Pseudomonas putida PP_4775, Glycine zipper family protein

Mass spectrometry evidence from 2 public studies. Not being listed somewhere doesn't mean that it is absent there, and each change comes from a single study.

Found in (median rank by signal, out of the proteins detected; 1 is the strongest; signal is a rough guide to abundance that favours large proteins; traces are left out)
cultured cells [#1600 of 3700 (1 study)]

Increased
Pseudomonas putida KT2440 CRISPRi strains engineered for isoprenol production; CRISPRi PP_0368+PP_0751+PP_4189 vs control strain: 3.5x (n=3)

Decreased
Pseudomonas putida KT2440 cells; 0.5 uM PQQ vs DMSO, start-phase culture: 1.7x (n=4)
Pseudomonas putida KT2440 cells; 50 uM PQQ vs DMSO, start-phase culture: 3.8x (n=4)